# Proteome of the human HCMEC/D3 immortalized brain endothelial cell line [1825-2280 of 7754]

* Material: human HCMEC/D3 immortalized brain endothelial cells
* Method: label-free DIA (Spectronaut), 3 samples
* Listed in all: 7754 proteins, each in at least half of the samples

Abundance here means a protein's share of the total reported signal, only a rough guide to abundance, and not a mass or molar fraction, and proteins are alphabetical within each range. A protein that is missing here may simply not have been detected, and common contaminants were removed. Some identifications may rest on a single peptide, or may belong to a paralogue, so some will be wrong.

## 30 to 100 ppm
Aladin (AAAS); ATP-binding cassette sub-family D member 3 (ABCD3); sn-1-specific diacylglycerol lipase ABHD11 (ABHD11); Golgi resident protein GCP60 (ACBD3); Acyl-coenzyme A thioesterase 9, mitochondrial (ACOT9); Actin-related protein 10 (ACTR10); ADP-ribosylhydrolase ARH3 (ADPRS); Afadin (AFDN); AH receptor-interacting protein (AIP); Dolichyl-phosphate beta-glucosyltransferase (ALG5); AMP deaminase 2 (AMPD2); Rabankyrin-5 (ANKFY1); Ankyrin repeat and sterile alpha motif domain-containing protein 1B (ANKS1B); AP-1 complex subunit gamma-1 (AP1G1); AP-2 complex subunit alpha-2 (AP2A2); AP-2 complex subunit mu (AP2M1); MICOS complex subunit MIC26 (APOO); ADP-ribosylation factor 5 (ARF5); ADP-ribosylation factor 6 (ARF6); Arginine and glutamate-rich protein 1 (ARGLU1); Rho GTPase-activating protein 17 (ARHGAP17); Rho GTPase-activating protein 29 (ARHGAP29); Rho guanine nucleotide exchange factor 40 (ARHGEF40); ADP-ribosylation factor-like protein 8A (ARL8A); Damage-control phosphatase ARMT1 (ARMT1); Autophagy-related protein 9A (ATG9A); Plasma membrane calcium-transporting ATPase 1 (ATP2B1); Plasma membrane calcium-transporting ATPase 4 (ATP2B4); V-type proton ATPase subunit G 1 (ATP6V1G1).
Lipid droplet-regulating VLDL assembly factor AUP1 (AUP1); Breast cancer anti-estrogen resistance protein 1 (BCAR1); Bcl-2-like protein 13 (BCL2L13); Protein bicaudal D homolog 1 (BICD1); Protein bicaudal D homolog 2 (BICD2); Flavin reductase (NADPH) (BLVRB); Golgi-resident adenosine 3',5'-bisphosphate 3'-phosphatase (BPNT2); Ribosome biogenesis protein BRX1 homolog (BRIX1); Uncharacterized protein C14orf119 (C14orf119); Splicing factor C9orf78 (C9orf78); Carbonic anhydrase 2 (CA2); Calcium/calmodulin-dependent protein kinase type II subunit gamma (CAMK2G); Adenylyl cyclase-associated protein 2 (CAP2); Caveolae-associated protein 3 (CAVIN3); Core-binding factor subunit beta (CBFB); E3 ubiquitin-protein ligase CBL (CBL); E3 ubiquitin-protein ligase CBL-B (CBLB); Cell cycle and apoptosis regulator protein 2 (CCAR2); Coiled-coil domain-containing protein 6 (CCDC6); CD2-associated protein (CD2AP); CD2 antigen cytoplasmic tail-binding protein 2 (CD2BP2); Leukocyte surface antigen CD47 (CD47); CD82 antigen (CD82); Cell division cycle protein 27 homolog (CDC27); Parafibromin (CDC73); Cyclin-dependent kinase 17 (CDK17); Cyclin-dependent kinase 2 (CDK2); CDKN2A-interacting protein (CDKN2AIP); Cyclin-dependent kinase 4 inhibitor C (CDKN2C).
Centrosomal protein of 55 kDa (CEP55); Centrosomal protein of 85 kDa (CEP85); Small ribosomal subunit protein mS37 (CHCHD1); Charged multivesicular body protein 6 (CHMP6); Chromatin accessibility complex protein 1 (CHRAC1); Probable cytosolic iron-sulfur protein assembly protein CIAO1 (CIAO1); CDGSH iron-sulfur domain-containing protein 2 (CISD2); Cyclin-dependent kinases regulatory subunit 1 (CKS1B); CLIP-associating protein 1 (CLASP1); Methylosome subunit pICln (CLNS1A); Mitochondrial disaggregase (CLPB); Clustered mitochondria protein homolog (CLUH); COX assembly mitochondrial protein 2 homolog (CMC2); Conserved oligomeric Golgi complex subunit 1 (COG1); Conserved oligomeric Golgi complex subunit 6 (COG6); Conserved oligomeric Golgi complex subunit 7 (COG7); COP9 signalosome complex subunit 2 (COPS2); COP9 signalosome complex subunit 7a (COPS7A); COP9 signalosome complex subunit 7b (COPS7B); Cytochrome c oxidase copper chaperone (COX17); Cytochrome c oxidase assembly protein COX20, mitochondrial (COX20); Cleavage and polyadenylation specificity factor subunit 1 (CPSF1); Crooked neck-like protein 1 (CRNKL1); Cartilage-associated protein (CRTAP); Casein kinase I isoform delta (CSNK1D); Cleavage stimulation factor subunit 3 (CSTF3); Cullin-1 (CUL1); NADH-cytochrome b5 reductase 1 (CYB5R1); Cytochrome c1, heme protein, mitochondrial (CYC1).
Cytoglobin (CYGB); Lanosterol 14-alpha demethylase (CYP51A1); Small ribosomal subunit protein mS29 (DAP3); Aspartate--tRNA ligase, mitochondrial (DARS2); Dynactin subunit 6 (DCTN6); DCN1-like protein 1 (DCUN1D1); DCN1-like protein 5 (DCUN1D5); Putative hydrolase DDAH2 (DDAH2); Probable ATP-dependent RNA helicase DDX23 (DDX23); Probable ATP-dependent RNA helicase DDX56 (DDX56); DNA fragmentation factor subunit alpha (DFFA); ATP-dependent DNA/RNA helicase DHX36 (DHX36); Putative ATP-dependent RNA helicase DHX57 (DHX57); Exosome complex exonuclease RRP44 (DIS3); Distal membrane-arm assembly complex protein 1 (DMAC1); DnaJ homolog subfamily C member 2 (DNAJC2); Dynamin-1-like protein (DNM1L); Aspartyl aminopeptidase (DNPEP); Dipeptidyl peptidase 9 (DPP9); Dual specificity protein phosphatase 3 (DUSP3); Enoyl-CoA delta isomerase 1, mitochondrial (ECI1); Elongation factor-like GTPase 1 (EFL1); Epidermal growth factor receptor (EGFR); eIF-2-alpha kinase GCN2 (EIF2AK4); Eukaryotic translation initiation factor 4 gamma 3 (EIF4G3); Engulfment and cell motility protein 2 (ELMO2); Protein enabled homolog (ENAH); Band 4.1-like protein 3 (EPB41L3); Epidermal growth factor receptor kinase substrate 8-like protein 2 (EPS8L2).
Receptor tyrosine-protein kinase erbB-4 (ERBB4); ELKS/Rab6-interacting/CAST family member 1 (ERC1); Endoplasmic reticulum-Golgi intermediate compartment protein 1 (ERGIC1); Exocyst complex component 2 (EXOC2); Exocyst complex component 4 (EXOC4); Exosome complex component 10 (EXOSC10); Exosome complex component RRP41 (EXOSC4); Exosome complex component MTR3 (EXOSC6); Exosome complex component RRP45 (EXOSC9); FAS-associated factor 1 (FAF1); Protein NOXP20 (FAM114A1); Filamin-binding LIM protein 1 (FBLIM1); Squalene synthase (FDFT1); Ferredoxin-2, mitochondrial (FDX2); NADPH:adrenodoxin oxidoreductase, mitochondrial (FDXR); Pre-mRNA 3'-end-processing factor FIP1 (FIP1L1); Peptidyl-prolyl cis-trans isomerase FKBP10 (FKBP10); Fibronectin type-III domain-containing protein 3A (FNDC3A); Follicle-stimulating hormone receptor (FSHR); Gamma-aminobutyric acid receptor-associated protein-like 2 (GABARAPL2); Large ribosomal subunit protein mL64 (GADD45GIP1); Transcriptional repressor p66-alpha (GATAD2A); Glycine cleavage system H protein, mitochondrial (GCSH); Gem-associated protein 4 (GEMIN4); GRB10-interacting GYF protein 2 (GIGYF2); Glioma pathogenesis-related protein 1 (GLIPR1); Guanine nucleotide-binding protein G(i) subunit alpha-1 (GNAI1); Glucosamine-6-phosphate deaminase 1 (GNPDA1); Golgi phosphoprotein 3 (GOLPH3).
Glycerol-3-phosphate dehydrogenase, mitochondrial (GPD2); G-patch domain and KOW motifs-containing protein (GPKOW); Retinoic acid-induced protein 3 (GPRC5A); GrpE protein homolog 1, mitochondrial (GRPEL1); Gasdermin-D (GSDMD); Transcription initiation factor IIB (GTF2B); General transcription factor IIF subunit 1 (GTF2F1); GTP-binding protein 1 (GTPBP1); Glycogenin-1 (GYG1); Histone H1.3 (H1-3); Holocytochrome c-type synthase (HCCS); HEAT repeat-containing protein 1 (HEATR1); Hepatocyte growth factor-regulated tyrosine kinase substrate (HGS); Heme oxygenase 1 (HMOX1); Heme oxygenase 2 (HMOX2); Heterogeneous nuclear ribonucleoprotein H2 (HNRNPH2); Protein Hook homolog 3 (HOOK3); Heparan-sulfate 6-O-sulfotransferase 2 (HS6ST2); Heat shock factor-binding protein 1 (HSBP1); Iron-sulfur cluster assembly factor IBA57, mitochondrial (IBA57); Cation-independent mannose-6-phosphate receptor (IGF2R); Scaffold protein ILK (ILK); U3 small nucleolar ribonucleoprotein protein IMP3 (IMP3); Inverted formin-2 (INF2); Importin-4 (IPO4); Isochorismatase domain-containing protein 1 (ISOC1); Pre-mRNA-splicing factor ISY1 homolog (ISY1); Integrin alpha-2 (ITGA2); Inosine triphosphate pyrophosphatase (ITPA).
Protein jagunal homolog 1 (JAGN1); Bifunctional arginine demethylase and lysyl-hydroxylase JMJD6 (JMJD6); Transcription factor Jun (JUN); Kinesin-like protein KIF1C (KIF1C); Kinesin-like protein KIFC1 (KIFC1); Kinesin light chain 1 (KLC1); Small kinetochore-associated protein (KNSTRN); Importin subunit alpha-3 (KPNA4); KRR1 small subunit processome component homolog (KRR1); Protein KTI12 homolog (KTI12); Laminin subunit beta-1 (LAMB1); Laminin subunit beta-2 (LAMB2); Laminin subunit gamma-1 (LAMC1); LanC-like protein 2 (LANCL2); La-related protein 4 (LARP4); La-related protein 4B (LARP4B); Ribosomal biogenesis protein LAS1L (LAS1L); Protein lin-7 homolog C (LIN7C); Leucyl-cystinyl aminopeptidase (LNPEP); Leucine-rich repeats and immunoglobulin-like domains protein 1 (LRIG1); Leucine-rich repeat-containing protein 1 (LRRC1); Leucine-rich repeat flightless-interacting protein 2 (LRRFIP2); Leucine-rich repeat serine/threonine-protein kinase 1 (LRRK1); Protein LSM12 (LSM12); U6 snRNA-associated Sm-like protein LSm7 (LSM7); Leucine zipper protein 1 (LUZP1); Leucine zipper transcription factor-like protein 1 (LZTFL1); Mitogen-activated protein kinase kinase kinase 5 (MAP3K5); MAP7 domain-containing protein 1 (MAP7D1).
MARCKS-related protein (MARCKSL1); Mapk-regulated corepressor-interacting protein 1 (MCRIP1); Calcium uniporter protein, mitochondrial (MCU); Mediator of DNA damage checkpoint protein 1 (MDC1); NADP-dependent malic enzyme (ME1); 7SK snRNA methylphosphate capping enzyme (MEPCE); Mitochondrial fission factor (MFF); Microsomal glutathione S-transferase 1 (MGST1); Proliferation marker protein Ki-67 (MKI67); Matrix metalloproteinase-14 (MMP14); Mortality factor 4-like protein 1 (MORF4L1); Mortality factor 4-like protein 2 (MORF4L2); 55 kDa erythrocyte membrane protein (MPP1); Double-strand break repair protein MRE11 (MRE11); Large ribosomal subunit protein uL1m (MRPL1); Large ribosomal subunit protein uL11m (MRPL11); Large ribosomal subunit protein uL15m (MRPL15); Large ribosomal subunit protein bL19m (MRPL19); Large ribosomal subunit protein mL41 (MRPL41); Large ribosomal subunit protein mL43 (MRPL43); Large ribosomal subunit protein mL45 (MRPL45); Large ribosomal subunit protein mL46 (MRPL46); Large ribosomal subunit protein mL50 (MRPL50); Large ribosomal subunit protein bL9m (MRPL9); Small ribosomal subunit protein mS40 (MRPS18B); Small ribosomal subunit protein mS31 (MRPS31); DNA mismatch repair protein Msh6 (MSH6); Cytochrome c oxidase subunit 1 (MT-CO1); Mitochondrial carrier homolog 2 (MTCH2).
Bifunctional methylenetetrahydrofolate dehydrogenase/cyclohydrolase, mitochondrial (MTHFD2); Metaxin-1 (MTX1); Myosin light chain 1/3, skeletal muscle isoform (MYL1); Unconventional myosin-Ib (MYO1B); Nucleus accumbens-associated protein 1 (NACC1); Gamma-soluble NSF attachment protein (NAPG); Neuron navigator 1 (NAV1); Next to BRCA1 gene 1 protein (NBR1); BOS complex subunit NCLN (NCLN); NADH dehydrogenase [ubiquinone] 1 alpha subcomplex subunit 7 (NDUFA7); NADH dehydrogenase [ubiquinone] 1 alpha subcomplex assembly factor 2 (NDUFAF2); NADH dehydrogenase [ubiquinone] 1 beta subcomplex subunit 5, mitochondrial (NDUFB5); NADH dehydrogenase [ubiquinone] 1 subunit C2 (NDUFC2); NADH dehydrogenase [ubiquinone] iron-sulfur protein 5 (NDUFS5); NADH dehydrogenase [ubiquinone] iron-sulfur protein 7, mitochondrial (NDUFS7); Negative elongation factor A (NELFA); Sialidase-1 (NEU1); Protein NipSnap homolog 2 (NIPSNAP2); NAD(P) transhydrogenase, mitochondrial (NNT); NPC intracellular cholesterol transporter 1 (NPC1); Neuroplastin (NPTN); Ribosyldihydronicotinamide dehydrogenase [quinone] (NQO2); Nardilysin (NRDC); Nuclear pore glycoprotein p62 (NUP62); Nuclear pore complex protein Nup88 (NUP88); Nuclear RNA export factor 1 (NXF1); 2'-5'-oligoadenylate synthase 2 (OAS2); Inositol polyphosphate 5-phosphatase OCRL (OCRL); UDP-N-acetylglucosamine--peptide N-acetylglucosaminyltransferase 110 kDa subunit (OGT).
Esterase OVCA2 (OVCA2); Serine/threonine-protein kinase OSR1 (OXSR1); Prolyl 3-hydroxylase 1 (P3H1); Prolyl 4-hydroxylase subunit alpha-2 (P4HA2); RNA polymerase II-associated factor 1 homolog (PAF1); Platelet-activating factor acetylhydrolase IB subunit alpha1 (PAFAH1B3); Serine/threonine-protein kinase PAK 1 (PAK1); Pterin-4-alpha-carbinolamine dehydratase (PCBD1); Ethanolamine-phosphate cytidylyltransferase (PCYT2); Protein disulfide-isomerase A5 (PDIA5); Sister chromatid cohesion protein PDS5 homolog A (PDS5A); Pyridoxal kinase (PDXK); Peflin (PEF1); Proline-, glutamic acid- and leucine-rich protein 1 (PELP1); Xaa-Pro dipeptidase (PEPD); ATP-dependent 6-phosphofructokinase, muscle type (PFKM); Phosphoglucomutase-1 (PGM1); Phosphatidylinositol 4-phosphate 3-kinase C2 domain-containing subunit alpha (PIK3C2A); 1-phosphatidylinositol 4,5-bisphosphate phosphodiesterase beta-3 (PLCB3); 1-phosphatidylinositol 4,5-bisphosphate phosphodiesterase gamma-1 (PLCG1); Pleckstrin homology domain-containing family F member 1 (PLEKHF1); Serine/threonine-protein kinase PLK1 (PLK1); Protein O-glucosyltransferase 2 (POGLUT2); Pogo transposable element with ZNF domain (POGZ); DNA-directed RNA polymerases I and III subunit RPAC1 (POLR1C); DNA-directed RNA polymerases I, II, and III subunit RPABC3 (POLR2H); DNA-directed RNA polymerase III subunit RPC3 (POLR3C); Nuclear envelope pore membrane protein POM 121C (POM121C); NADPH--cytochrome P450 reductase (POR).
Peptidyl-prolyl cis-trans isomerase F, mitochondrial (PPIF); Peptidyl-prolyl cis-trans isomerase-like 1 (PPIL1); Protein phosphatase methylesterase 1 (PPME1); Nuclear inhibitor of protein phosphatase 1 (PPP1R8); Serine/threonine-protein phosphatase 2A 55 kDa regulatory subunit B alpha isoform (PPP2R2A); Calcineurin subunit B type 1 (PPP3R1); Serine/threonine-protein phosphatase 4 regulatory subunit 1 (PPP4R1); Serine/threonine-protein phosphatase 5 (PPP5C); Serine/threonine-protein phosphatase 6 regulatory subunit 3 (PPP6R3); Polyglutamine-binding protein 1 (PQBP1); Guanine nucleotide-exchange factor SEC12 (PREB); Pre-mRNA-splicing factor 38A (PRPF38A); Proline-rich protein 14 (PRR14); Protein PRRC2A (PRRC2A); Prosaposin (PSAP); Phosphoserine aminotransferase (PSAT1); 26S proteasome non-ATPase regulatory subunit 14 (PSMD14); Proteasome inhibitor PI31 subunit (PSMF1); Small ribosomal subunit protein mS39 (PTCD3); Phosphatidylserine synthase 1 (PTDSS1); Prostaglandin reductase 1 (PTGR1); Focal adhesion kinase 1 (PTK2); Pentraxin-related protein PTX3 (PTX3); Transcriptional regulator protein Pur-beta (PURB); Apoptosis-associated speck-like protein containing a CARD (PYCARD); Pyrroline-5-carboxylate reductase 2 (PYCR2); Partner of Y14 and mago (PYM1); Ras-related protein Rab-33B (RAB33B); Ras-related protein Rab-3D (RAB3D).
Rab3 GTPase-activating protein catalytic subunit (RAB3GAP1); Ras-related protein Rab-8A (RAB8A); Ran-binding protein 6 (RANBP6); Rap1 GTPase-GDP dissociation stimulator 1 (RAP1GDS1); RNA-binding protein 10 (RBM10); Splicing factor 45 (RBM17); RNA-binding protein 28 (RBM28); RNA-binding protein 33 (RBM33); RNA-binding protein 34 (RBM34); RNA-binding protein 42 (RBM42); E3 ubiquitin-protein ligase RBX1 (RBX1); Oligoribonuclease, mitochondrial (REXO2); Replication factor C subunit 3 (RFC3); Regulator of microtubule dynamics protein 1 (RMDN1); Ribonuclease H2 subunit A (RNASEH2A); E3 ubiquitin-protein ligase BRE1A (RNF20); RING finger protein 32 (RNF32); Replication protein A 32 kDa subunit (RPA2); Ribulose-phosphate 3-epimerase (RPE); Regulatory-associated protein of mTOR (RPTOR); Probable ribosome biogenesis protein RLP24 (RSL24D1); RNA polymerase-associated protein RTF1 homolog (RTF1); Sorting and assembly machinery component 50 homolog (SAMM50); Small COPII coat GTPase SAR1B (SAR1B); Ribosome maturation protein SBDS (SBDS); Secretory carrier-associated membrane protein 1 (SCAMP1); Secretory carrier-associated membrane protein 4 (SCAMP4); N-terminal kinase-like protein (SCYL1); Splicing regulator SDE2 (SDE2).
Succinate dehydrogenase [ubiquinone] iron-sulfur subunit, mitochondrial (SDHB); SEC14-like protein 2 (SEC14L2); Protein transport protein Sec16A (SEC16A); Protein transport protein Sec23B (SEC23B); SEC23-interacting protein (SEC23IP); Protein transport protein Sec24B (SEC24B); Protein transport protein Sec61 subunit alpha isoform 2 (SEC61A2); Selenide, water dikinase 1 (SEPHS1); Serine incorporator 1 (SERINC1); Splicing factor 3A subunit 2 (SF3A2); Splicing factor 3B subunit 5 (SF3B5); Endophilin-B2 (SH3GLB2); SHC-transforming protein 1 (SHC1); Serine hydroxymethyltransferase, cytosolic (SHMT1); Superkiller complex protein 8 (SKIC8); Monocarboxylate transporter 1 (SLC16A1); Mitochondrial 2-oxoglutarate/malate carrier protein (SLC25A11); Electrogenic aspartate/glutamate antiporter SLC25A12, mitochondrial (SLC25A12); Electrogenic aspartate/glutamate antiporter SLC25A13, mitochondrial (SLC25A13); Mitochondrial glutamate carrier 1 (SLC25A22); Schlafen family member 11 (SLFN11); Schlafen family member 5 (SLFN5); SWI/SNF-related matrix-associated actin-dependent regulator of chromatin subfamily A member 2 (SMARCA2); SWI/SNF complex subunit SMARCC1 (SMARCC1); Putative small nuclear ribonucleoprotein G-like protein 15 (SNRPGP15/SNRPG); Beta-2-syntrophin (SNTB2); Sorting nexin-5 (SNX5); Sterol O-acyltransferase 1 (SOAT1); Sperm-associated antigen 5 (SPAG5).
Spermatogenesis-associated serine-rich protein 2 (SPATS2); SPATS2-like protein (SPATS2L); SRSF protein kinase 1 (SRPK1); E3 ubiquitin-protein ligase CHIP (STUB1); Syntaxin-binding protein 1 (STXBP1); Sulfotransferase 1A3 (SULT1A3/SULT1A4); Inactive C-alpha-formylglycine-generating enzyme 2 (SUMF2); Supervillin (SVIL); Synapse-associated protein 1 (SYAP1); Nesprin-2 (SYNE2); Tapasin (TAPBP); TAR DNA-binding protein 43 (TARDBP); TBC1 domain family member 15 (TBC1D15); F-box-like/WD repeat-containing protein TBL1XR1 (TBL1XR1); THUMP domain-containing protein 1 (THUMPD1); Fructose-2,6-bisphosphatase TIGAR (TIGAR); Mitochondrial import inner membrane translocase subunit Tim8 B (TIMM8B); TIP41-like protein (TIPRL); Thymidine kinase, cytosolic (TK1); Transmembrane emp24 domain-containing protein 4 (TMED4); Transmembrane protein 126A (TMEM126A); Putative divalent cation/proton antiporter TMEM165 (TMEM165); Transmembrane protein 184C (TMEM184C); Transmembrane protein 33 (TMEM33); Thioredoxin-related transmembrane protein 2 (TMX2); Target of Myb1 membrane trafficking protein (TOM1); Mitochondrial import receptor subunit TOM7 homolog (TOMM7); DNA topoisomerase 2-beta (TOP2B); Quinone oxidoreductase PIG3 (TP53I3).
Trafficking protein particle complex subunit 4 (TRAPPC4); E3 ubiquitin-protein ligase TRIM38 (TRIM38); E3 ubiquitin-protein ligase TRIP12 (TRIP12); Thyroid receptor-interacting protein 6 (TRIP6); Telomerase RNA component interacting RNase (TRIR); tRNA methyltransferase 10 homolog C (TRMT10C); Tetratricopeptide repeat protein 1 (TTC1); Tetratricopeptide repeat protein 39B (TTC39B); Tubulin alpha-4A chain (TUBA4A); Gamma-tubulin complex component 3 (TUBGCP3); Alpha-taxilin (TXLNA); Ubiquitin-like modifier-activating enzyme 6 (UBA6); Ubiquitin-associated protein 2 (UBAP2); Ubiquitin-associated and SH3 domain-containing protein B (UBASH3B); Ubiquitin-conjugating enzyme E2 A (UBE2A); Ubiquitin-conjugating enzyme E2 Z (UBE2Z); Ubiquitin-protein ligase E3A (UBE3A); Ubiquitin domain-containing protein UBFD1 (UBFD1); Ubiquitin-like protein 5 (UBL5); Ubiquilin-2 (UBQLN2); E3 ubiquitin-protein ligase UBR5 (UBR5); UBX domain-containing protein 6 (UBXN6); Ubiquitin-fold modifier-conjugating enzyme 1 (UFC1); E3 ubiquitin-protein ligase UHRF1 (UHRF1); Uridine 5'-monophosphate synthase (UMPS); Ubiquitin-related modifier 1 (URM1); U3 small nucleolar RNA-associated protein 15 homolog (UTP15); U3 small nucleolar RNA-associated protein 4 homolog (UTP4); Utrophin (UTRN).
Vitamin K epoxide reductase complex subunit 1 (VKORC1); Vacuole membrane protein 1 (VMP1); Vacuolar protein sorting-associated protein 26B (VPS26B); Vacuolar protein sorting-associated protein 29 (VPS29); Actin-binding protein WASF2 (WASF2); WASH complex subunit 2A (WASHC2A); WW domain-binding protein 2 (WBP2); WD repeat and FYVE domain-containing protein 1 (WDFY1); WD repeat-containing protein 18 (WDR18); WD repeat-containing protein 36 (WDR36); WD repeat-containing protein 5 (WDR5); WD repeat-containing protein 82 (WDR82); Serine/threonine-protein kinase WNK1 (WNK1); Pre-mRNA-splicing factor SYF1 (XAB2); Threonylcarbamoyl-AMP synthase (YRDC); YTH domain-containing family protein 3 (YTHDF3); Zinc finger CCCH domain-containing protein 14 (ZC3H14); Zinc finger CCCH domain-containing protein 4 (ZC3H4); Zinc finger RNA-binding protein (ZFR); Zinc finger protein 281 (ZNF281); Centromere/kinetochore protein zw10 homolog (ZW10).